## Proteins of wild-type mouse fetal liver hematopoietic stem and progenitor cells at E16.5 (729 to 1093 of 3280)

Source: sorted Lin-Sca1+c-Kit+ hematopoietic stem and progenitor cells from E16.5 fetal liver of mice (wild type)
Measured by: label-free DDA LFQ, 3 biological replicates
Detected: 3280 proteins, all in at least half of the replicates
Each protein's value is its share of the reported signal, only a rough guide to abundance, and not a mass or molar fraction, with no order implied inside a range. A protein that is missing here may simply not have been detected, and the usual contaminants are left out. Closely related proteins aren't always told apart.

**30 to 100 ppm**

Abcb6
Abcc4
Abce1
Acin1
Actbl2
Actl6a
Adam17
Adss2
Akr1a1
Anxa7
Arpc2
Arpc5
Atp1b3
Atp5f1e
Atp5me
Celf2
Clpp
Cluh
Cmpk1
Col18a1
Copb1
Ctsz
Dbt
Ddx6
Dhfr
Dnajc8
Dnmt1
Ecpas
Ehd3
Erap1
Erp29
Etf1
Fkbp3
Gars1
Gatm
Glo1
Glrx3
Gltp
Gmps
Gnl3
Got1
Grhpr
Hk1
Hmox2
Hprt1
Idh3g
Ilf3
Krt8
Lars1
Ldhb
Limd2
Lrba
Lypla1
Mettl6
Mink1
Mrps31
Mtarc2
Ndufa2
Nhp2
Nsun2
Nudc
Nup210
Olfml3
Pea15
Pfkl
Pitrm1
Plod3
Ppp5c
Prim2
Psap
Psmb1
Psmc5
Psmd1
Psmd14
Rab5c
Rbsn
Rpa1
S100a11
S100a9
Sarnp
Septin9
Sfxn1
Slc4a1
Slmap
Smarca4
Snrpb/Snrpn
Spcs2
Srm
Top2b
Txnrd1
U2af1
Ube2k
Wdr1

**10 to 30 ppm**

Aatf
Acot1
Acot2
Adh5
Aebp1
Aifm1
Aimp1
Aimp2
Akap12
Alb
Aldh1l1
Aldh4a1
Aldob
Alox5ap
Ank2
Anp32e
Ap1b1
Ap2a1
Ap2a2
Ap2b1
Apmap
Arhgef2
Arpc3
As3mt
Ass1
Atox1
Atp5mk
Atp5pf
Atp6v1h
Bcas2
Bin2
Bzw1
C4b
Calu
Cd44
Cdk1
Ces1d
Chchd3
Cherp
Chtop
Cic
Ckap4
Clic4
Cndp2
Col12a1
Copg1
Cops3
Copz1
Coro7
Cox20
Csnk2b
Ctps1
Ctsc
Cyb5b
Cyld
Cyrib
Dazap1
Dcakd
Dcn
Ddb1
Ddx19a
Ddx59
Dnajb11
Dnajc2
Dock8
Drg1
Dync1li1
Dynlrb1
Dysf
Ece1
Eif2a
Eif2b2
Eif3b
Eif3h
Eif3l
Eif3m
Eif4a3
Eif4g1
Eif5b
Eif6
Elob
Elovl5
Elp3
Eppk1
Erp44
Ewsr1
Exosc7
Farp1
Fastkd1
Fen1
Fkbp2
Fkbp8
Frg1
Fxr1
Fyco1
Ggh
Glod4
Glrx5
Gmfg
Gmpr
Gnb1
Gnb2
Gtf2f1
Hat1
Herc2
Hibadh
Hk2
Hmgb3
Hmgcs2
Hnf4a
Hnrnpdl
Hsd17b10
Hspa13
Hspa14
Hsph1
Htt
Iars1
Ide
Ifitm2
Ints4
Ipo9
Iqgap2
Itgb1
Kctd12
Kdm6a
Khdrbs1
Kif4
Kpna2
Kpna4
Lap3
Lars2
Lmnb2
Lonp1
Lrrc47
Lsg1
Lsp1
Lta4h
Luc7l2
Lyar
Manf
Mapk1
Mapk15
Mapre1
Mbd3
Mfn2
Mid1ip1
Mios
Mrc1
Mrps27
Msi2
Mta1
Mtdh
Mtrex
Myh10
Myo5b
Naga
Nat10
Ndufa13
Ndufb10
Ndufb4
Ndufs8
Nln
Nme2
Noa1
Nop58
Nploc4
Npm3
Nup214
Nup93
Pabpn1
Pafah1b2
Pam16
Pdap1
Pgrmc1
Phactr4
Picalm
Plin3
Plpbp
Pnn
Polr2d
Polr2h
Por
Prep
Prmt5
Psat1
Psmd13
Psmd6
Ptcd3
Ptprc
Ptrh2
Puf60
Pxn
Pygb
Q91V76 (Ester hydrolase C11orf54 homolog)
Rab10
Rab21
Rab6a
Rai14
Ranbp2
Rangap1
Rap1b
Rbbp4
Rbm39
Rbm42
Rcc1
Rcn1
Rcn2
Rfc1
Ric8a
Rnps1
Rpa2
Rpa3
Rpl21
Rpl35a
Rprd1b
Samhd1
Sar1b
Sardh
Sash3
Scamp3
Septin6
Septin7
Sf1
Sf3a3
Sf3b1
Sh2b2
Sin3a
Skp1
Skt
Slc2a3
Slfn14
Slk
Smarcc1
Smarcc2
Smarce1
Smg1
Snrpa
Snw1
Snx1
Sord
Spr
Spryd4
Srsf10
Srsf5
Stab2
Stfa2
Sting1
Suclg1
Sun2
Tars1
Thrap3
Timm13
Tjp1
Tln2
Tmed9
Tmx1
Tomm34
Tpd52l2
Trmt112
Tuba1c
Tubb1
Ubqln4
Ufl1
Uqcrfs1
Uqcrq
Utp4
Vamp8
Vat1
Vbp1
Vcl
Zfyve26
Znf207